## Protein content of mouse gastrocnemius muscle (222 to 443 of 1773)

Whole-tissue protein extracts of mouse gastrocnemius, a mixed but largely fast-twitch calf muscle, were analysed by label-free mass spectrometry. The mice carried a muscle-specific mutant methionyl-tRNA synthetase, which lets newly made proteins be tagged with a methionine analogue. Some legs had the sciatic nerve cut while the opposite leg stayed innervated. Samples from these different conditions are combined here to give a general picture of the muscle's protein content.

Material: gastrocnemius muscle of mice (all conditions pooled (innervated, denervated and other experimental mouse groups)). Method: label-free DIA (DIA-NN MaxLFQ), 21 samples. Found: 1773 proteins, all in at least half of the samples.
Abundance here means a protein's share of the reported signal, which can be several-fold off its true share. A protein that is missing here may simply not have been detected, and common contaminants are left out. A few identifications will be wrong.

• Dynll2, Dynein light chain 2, cytoplasmic — 0.031%
• Vapb, Vesicle-associated membrane protein-associated protein B — 0.031%
• Myh3, Myosin-3 — 0.031%
• Otub1, Ubiquitin thioesterase OTUB1 — 0.031%
• Vim, Vimentin — 0.03%
• Ndufa6, NADH dehydrogenase [ubiquinone] 1 alpha subcomplex subunit 6 — 0.03%
• Pdlim3, PDZ and LIM domain protein 3 — 0.03%
• Sdhb, Succinate dehydrogenase [ubiquinone] iron-sulfur subunit, mitochondrial — 0.03%
• Hmgb1, High mobility group protein B1 — 0.03%
• Lum, Lumican — 0.029%
• Vdac3, Non-selective voltage-gated ion channel VDAC3 — 0.029%
• Rps7, Small ribosomal subunit protein eS7 — 0.029%
• Acadm, Medium-chain specific acyl-CoA dehydrogenase, mitochondrial — 0.029%
• Ahsg, Alpha-2-HS-glycoprotein — 0.029%
• Fkbp3, Peptidyl-prolyl cis-trans isomerase FKBP3 — 0.029%
• Pcmt1, Protein-L-isoaspartate(D-aspartate) O-methyltransferase — 0.028%
• Ndufb9, NADH dehydrogenase [ubiquinone] 1 beta subcomplex subunit 9 — 0.028%
• Col6a2, Collagen alpha-2(VI) chain — 0.028%
• Slc25a12, Electrogenic aspartate/glutamate antiporter SLC25A12, mitochondrial — 0.028%
• Actg2, Actin, gamma-enteric smooth muscle — 0.028%
• Prkar2a, cAMP-dependent protein kinase type II-alpha regulatory subunit — 0.028%
• Aldh6a1, Methylmalonate-semialdehyde/malonate-semialdehyde dehydrogenase [acylating], mitochondrial — 0.028%
• Tpt1, Translationally-controlled tumor protein — 0.028%
• Cisd1, CDGSH iron-sulfur domain-containing protein 1 — 0.027%
• Psma6, Proteasome subunit alpha type-6 — 0.027%
• Capzb, F-actin-capping protein subunit beta — 0.027%
• Ran, GTP-binding nuclear protein Ran — 0.027%
• Tgm2, Protein-glutamine gamma-glutamyltransferase 2 — 0.027%
• Sbf1, Myotubularin-related protein 5 — 0.027%
• Macrod1, ADP-ribose glycohydrolase MACROD1 — 0.026%
• Eci1, Enoyl-CoA delta isomerase 1, mitochondrial — 0.026%
• Hhatl, Protein-cysteine N-palmitoyltransferase HHAT-like protein — 0.026%
• Echs1, Enoyl-CoA hydratase, mitochondrial — 0.026%
• Cox6a2, Cytochrome c oxidase subunit 6A2, mitochondrial — 0.026%
• Ogn, Mimecan — 0.026%
• Immt, MICOS complex subunit Mic60 — 0.026%
• Hadha, Trifunctional enzyme subunit alpha, mitochondrial — 0.026%
• Lama2, Laminin subunit alpha-2 — 0.026%
• Plpbp, Pyridoxal phosphate homeostasis protein — 0.025%
• Padi2, Protein-arginine deiminase type-2 — 0.025%
• Nap1l4, Nucleosome assembly protein 1-like 4 — 0.025%
• Jph2, Junctophilin-2 — 0.025%
• Psap, Prosaposin — 0.025%
• Ndufa10, NADH dehydrogenase [ubiquinone] 1 alpha subcomplex subunit 10, mitochondrial — 0.025%
• Obscn, Obscurin — 0.025%
• Prdx6, Peroxiredoxin-6 — 0.025%
• Etfa, Electron transfer flavoprotein subunit alpha, mitochondrial — 0.024%
• Mylk2, Myosin light chain kinase 2, skeletal/cardiac muscle — 0.024%
• Myoz3, Myozenin-3 — 0.024%
• Prps1, Ribose-phosphate pyrophosphokinase 1 — 0.024%
• Cyb5b, Cytochrome b5 type B — 0.023%
• Etfdh, Electron transfer flavoprotein-ubiquinone oxidoreductase, mitochondrial — 0.023%
• Txn, Thioredoxin — 0.023%
• Cox7a2, Cytochrome c oxidase subunit 7A2, mitochondrial — 0.023%
• Lamb2, Laminin subunit beta-2 — 0.023%
• Mtco2, Cytochrome c oxidase subunit 2 — 0.023%
• Myl12b, Myosin regulatory light chain 12B — 0.023%
• Ndufa8, NADH dehydrogenase [ubiquinone] 1 alpha subcomplex subunit 8 — 0.023%
• Bzw2, eIF5-mimic protein 1 — 0.023%
• Acadvl, Very long-chain specific acyl-CoA dehydrogenase, mitochondrial — 0.023%
• Me1, NADP-dependent malic enzyme — 0.022%
• Vdac2, Non-selective voltage-gated ion channel VDAC2 — 0.022%
• Bag3, BAG family molecular chaperone regulator 3 — 0.022%
• Ankrd2, Ankyrin repeat domain-containing protein 2 — 0.022%
• Ndufb1, NADH dehydrogenase [ubiquinone] 1 beta subcomplex subunit 1 — 0.022%
• Rhoa, Transforming protein RhoA — 0.022%
• Gc, Vitamin D-binding protein — 0.022%
• Prr33, Proline-rich protein 33 — 0.022%
• Apoa4, Apolipoprotein A-IV — 0.021%
• Lrrc66, Leucine-rich repeat-containing protein 66 — 0.021%
• Nebl, LIM zinc-binding domain-containing Nebulette — 0.021%
• Myoz2, Myozenin-2 — 0.021%
• Hspd1, 60 kDa heat shock protein, mitochondrial — 0.021%
• Uba1, Ubiquitin-like modifier-activating enzyme 1 — 0.021%
• Naxe, NAD(P)H-hydrate epimerase — 0.021%
• Dusp3, Dual specificity protein phosphatase 3 — 0.021%
• Kera, Keratocan — 0.021%
• Prkaca, cAMP-dependent protein kinase catalytic subunit alpha — 0.021%
• Dlat, Dihydrolipoyllysine-residue acetyltransferase component of pyruvate dehydrogenase complex, mitochondrial — 0.021%
• Ube2n, Ubiquitin-conjugating enzyme E2 N — 0.021%
• Serpinb6, Serpin B6 — 0.02%
• Gpx1, Glutathione peroxidase 1 — 0.02%
• Micos13, MICOS complex subunit MIC13 — 0.02%, found in 17 of 21
• Fam162a, Protein FAM162A — 0.02%
• Myl6, Myosin light polypeptide 6 — 0.02%
• Idh3g, Isocitrate dehydrogenase [NAD] subunit gamma 1, mitochondrial — 0.02%
• Fxr1, RNA-binding protein FXR1 — 0.02%
• Decr1, 2,4-dienoyl-CoA reductase [(3E)-enoyl-CoA-producing], mitochondrial — 0.02%
• Ppia, Peptidyl-prolyl cis-trans isomerase A — 0.019%
• Anxa7, Annexin A7 — 0.019%
• Hk2, Hexokinase-2 — 0.019%
• Ndufa9, NADH dehydrogenase [ubiquinone] 1 alpha subcomplex subunit 9, mitochondrial — 0.019%
• Lmcd1, LIM and cysteine-rich domains protein 1 — 0.019%
• Pgam1, Phosphoglycerate mutase 1 — 0.019%
• Casq2, Calsequestrin-2 — 0.019%
• Tecr, Very-long-chain enoyl-CoA reductase — 0.019%, found in 20 of 21
• P4hb, Protein disulfide-isomerase — 0.019%
• Myh6, Myosin-6 — 0.019%, found in 16 of 21
• Pdia3, Protein disulfide-isomerase A3 — 0.018%
• Ndufv1, NADH dehydrogenase [ubiquinone] flavoprotein 1, mitochondrial — 0.018%
• Psmc2, 26S proteasome regulatory subunit 7 — 0.018%
• Rtn2, Reticulon-2 — 0.018%
• Hspb2, Heat shock protein beta-2 — 0.018%
• Vapa, Vesicle-associated membrane protein-associated protein A — 0.018%
• Ywhab, 14-3-3 protein beta/alpha — 0.018%, found in 20 of 21
• Ctsb, Cathepsin B — 0.018%
• Gys1, Glycogen [starch] synthase, muscle — 0.018%
• Klhl40, Kelch-like protein 40 — 0.018%
• Yars1, Tyrosine--tRNA ligase, cytoplasmic — 0.018%
• Akr1b8, Aldose reductase-related protein 2 — 0.018%
• Sptbn1, Spectrin beta chain, non-erythrocytic 1 — 0.018%
• Adsl, Adenylosuccinate lyase — 0.017%
• Fgg, Fibrinogen gamma chain — 0.017%
• Anxa5, Annexin A5 — 0.017%
• Ddt, D-dopachrome decarboxylase — 0.017%
• Ndufs5, NADH dehydrogenase [ubiquinone] iron-sulfur protein 5 — 0.017%
• Ndufa12, NADH dehydrogenase [ubiquinone] 1 alpha subcomplex subunit 12 — 0.017%
• Pgd, 6-phosphogluconate dehydrogenase, decarboxylating — 0.017%
• Acot2, Acyl-coenzyme A thioesterase 2, mitochondrial — 0.017%
• Tcp1, T-complex protein 1 subunit alpha — 0.017%
• Fga, Fibrinogen alpha chain — 0.017%
• Rpl7a, Large ribosomal subunit protein eL8 — 0.017%
• Ivd, Isovaleryl-CoA dehydrogenase, mitochondrial — 0.017%
• St13, Hsc70-interacting protein — 0.017%
• Fbn1, Fibrillin-1 — 0.017%, found in 20 of 21
• Rpsa, Small ribosomal subunit protein uS2 — 0.017%
• Gsto1, Glutathione S-transferase omega-1 — 0.017%
• Eif4a1, Eukaryotic initiation factor 4A-I — 0.017%
• Gnas, Guanine nucleotide-binding protein G(s) subunit alpha isoforms short — 0.016%
• Ppp1cb, Serine/threonine-protein phosphatase PP1-beta catalytic subunit — 0.016%
• Serpina1a, Alpha-1-antitrypsin 1-1 — 0.016%
• Npepps, Puromycin-sensitive aminopeptidase — 0.016%
• Aspn, Asporin — 0.016%
• Ppm1b, Protein phosphatase 1B — 0.016%
• Gpd2, Glycerol-3-phosphate dehydrogenase, mitochondrial — 0.016%
• Tcap, Telethonin — 0.016%
• Tmod1, Tropomodulin-1 — 0.016%
• Ndufs8, NADH dehydrogenase [ubiquinone] iron-sulfur protein 8, mitochondrial — 0.016%
• Cct2, T-complex protein 1 subunit beta — 0.016%
• H2az1/H2az2, Histone H2A.Z — 0.016%
• Mug1, Murinoglobulin-1 — 0.016%
• Synm, Synemin — 0.016%
• Tigar, Fructose-2,6-bisphosphatase TIGAR — 0.016%
• Gstm2, Glutathione S-transferase Mu 2 — 0.016%
• Cpa3, Mast cell carboxypeptidase A — 0.016%
• Camk2g, Calcium/calmodulin-dependent protein kinase type II subunit gamma — 0.016%
• Pgp, Glycerol-3-phosphate phosphatase — 0.016%
• Akr1b7, Aldo-keto reductase family 1 member B7 — 0.016%
• Hars1, Histidine--tRNA ligase, cytoplasmic — 0.016%
• Ctsd, Cathepsin D — 0.015%
• Bcat2, Branched-chain-amino-acid aminotransferase, mitochondrial — 0.015%
• Jsrp1, Junctional sarcoplasmic reticulum protein 1 — 0.015%
• Fhl3, Four and a half LIM domains protein 3 — 0.015%
• Gdi2, Rab GDP dissociation inhibitor beta — 0.015%
• Smpx, Small muscular protein — 0.015%
• Aldh4a1, Delta-1-pyrroline-5-carboxylate dehydrogenase, mitochondrial — 0.015%
• Sar1b, Small COPII coat GTPase SAR1B — 0.015%
• Fth1, Ferritin heavy chain — 0.015%
• Cuta, Protein CutA — 0.015%
• Bgn, Biglycan — 0.015%
• Fh, Fumarate hydratase, mitochondrial — 0.015%
• Lamc1, Laminin subunit gamma-1 — 0.015%
• Npm1, Nucleophosmin — 0.015%
• Nedd8, Ubiquitin-like protein NEDD8 — 0.015%
• Aldh2, Aldehyde dehydrogenase, mitochondrial — 0.015%
• Gatd3, Glutamine amidotransferase-like class 1 domain-containing protein 3, mitochondrial — 0.015%
• Nol3, Nucleolar protein 3 — 0.015%
• Pbxip1, Pre-B-cell leukemia transcription factor-interacting protein 1 — 0.015%
• Pacsin3, Protein kinase C and casein kinase II substrate protein 3 — 0.015%
• Pfn1, Profilin-1 — 0.015%
• Nme1, Nucleoside diphosphate kinase A — 0.015%
• Cilp2, Cartilage intermediate layer protein 2 — 0.015%
• Eloc, Elongin-C — 0.015%
• Dmd, Dystrophin — 0.015%
• Ehd2, EH domain-containing protein 2 — 0.015%
• Dhdh, Trans-1,2-dihydrobenzene-1,2-diol dehydrogenase — 0.015%
• Anp32a, Acidic leucine-rich nuclear phosphoprotein 32 family member A — 0.015%
• Taldo1, Transaldolase — 0.015%
• Phkg1, Phosphorylase b kinase gamma catalytic chain, skeletal muscle/heart isoform — 0.015%
• Rsu1, Ras suppressor protein 1 — 0.014%
• Hadh, Hydroxyacyl-coenzyme A dehydrogenase, mitochondrial — 0.014%
• Anxa11, Annexin A11 — 0.014%
• Oxct1, Succinyl-CoA:3-ketoacid coenzyme A transferase 1, mitochondrial — 0.014%
• Kng1, Kininogen-1 — 0.014%
• P01864, Ig gamma-2A chain C region secreted form — 0.014%
• Map2k1, Dual specificity mitogen-activated protein kinase kinase 1 — 0.014%
• Cbr1, Carbonyl reductase [NADPH] 1 — 0.014%
• Vcl, Vinculin — 0.014%
• Tnni1, Troponin I, slow skeletal muscle — 0.014%, found in 19 of 21
• Acyp2, Acylphosphatase-2 — 0.014%
• Crat, Carnitine O-acetyltransferase — 0.014%
• Hspa1b/Hspa1a, Heat shock 70 kDa protein 1B — 0.014%
• Tufm, Elongation factor Tu, mitochondrial — 0.014%
• Acads, Short-chain specific acyl-CoA dehydrogenase, mitochondrial — 0.014%
• Atp5me, ATP synthase F(0) complex subunit e, mitochondrial — 0.014%
• Nid1, Nidogen-1 — 0.013%
• Col12a1, Collagen alpha-1(XII) chain — 0.013%
• Rps16, Small ribosomal subunit protein uS9 — 0.013%, found in 20 of 21
• Lrpap1, Alpha-2-macroglobulin receptor-associated protein — 0.013%
• Serpinh1, Serpin H1 — 0.013%
• Atl2, Atlastin-2 — 0.013%
• Ndufb5, NADH dehydrogenase [ubiquinone] 1 beta subcomplex subunit 5, mitochondrial — 0.013%, found in 20 of 21
• Psmb5, Proteasome subunit beta type-5 — 0.013%
• Sgca, Alpha-sarcoglycan — 0.013%
• Rnpep, Aminopeptidase B — 0.013%
• Glrx, Glutaredoxin-1 — 0.013%
• Rack1, Small ribosomal subunit protein RACK1 — 0.013%
• Cpt1b, Carnitine O-palmitoyltransferase 1, muscle isoform — 0.013%
• Mpc2, Mitochondrial pyruvate carrier 2 — 0.013%
• Naca, Nascent polypeptide-associated complex subunit alpha, muscle-specific form — 0.013%
• Phb2, Prohibitin-2 — 0.013%
• Rab5b, Ras-related protein Rab-5B — 0.013%, found in 20 of 21
• Hsd17b10, 3-hydroxyacyl-CoA dehydrogenase type-2 — 0.013%
• Ahcy, Adenosylhomocysteinase — 0.013%
• Gmpr, GMP reductase 1 — 0.013%
• Akr1a1, Aldo-keto reductase family 1 member A1 — 0.013%
• Mfap5, Microfibrillar-associated protein 5 — 0.013%
• Smtnl2, Smoothelin-like protein 2 — 0.013%
• Xirp1, Xin actin-binding repeat-containing protein 1 — 0.013%
• Anxa2, Annexin A2 — 0.013%
• Phka1, Phosphorylase b kinase regulatory subunit alpha, skeletal muscle isoform — 0.012%
• Cct5, T-complex protein 1 subunit epsilon — 0.012%